## ARRDC4 (Arrestin domain-containing protein 4), Homo sapiens

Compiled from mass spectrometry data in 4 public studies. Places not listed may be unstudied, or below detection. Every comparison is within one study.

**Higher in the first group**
LYSET knockout vs wild type [lysosomes purified from human HEK293T cells]: 23-fold (n=3)
ATP6V1E1 knockdown vs non-targeting control [lysosomes isolated by Lyso-IP from human K562 CRISPRi cells (total lysosomal extract)]: 1.4-fold (n=3)
imatinib-resistant ImR vs parental K562, both drug-free [human K562 chronic myeloid leukemia cells and their imatinib-resistant derivative ImR]: 2-fold (n=4)

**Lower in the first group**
TSPAN2 overexpression vs CD63 overexpression [extracellular vesicles from human HEK-293T cells]: 1.6-fold (n=3)